# Yarrowia lipolytica TRM82 (Note:Similar to TRM82 tRNA (guanine-N(7)-)-methyltransferase non-catalytic subunit TRM82 (Yarrowia lipolytica (strain CLIB 122 / E 150))) [YALI_ATCC20460_E002160.1]

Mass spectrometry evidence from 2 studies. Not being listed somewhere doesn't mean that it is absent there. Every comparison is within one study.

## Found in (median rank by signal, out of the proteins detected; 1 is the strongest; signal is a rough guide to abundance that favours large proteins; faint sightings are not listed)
cultured cells	rank 1200 of 4300 (2 studies)

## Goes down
29 h vs 8 h — Yarrowia lipolytica W29 cells in a time-course culture — 1.7× (n=2)
50 h vs 8 h — Yarrowia lipolytica W29 cells in a time-course culture — 1.8× (n=3)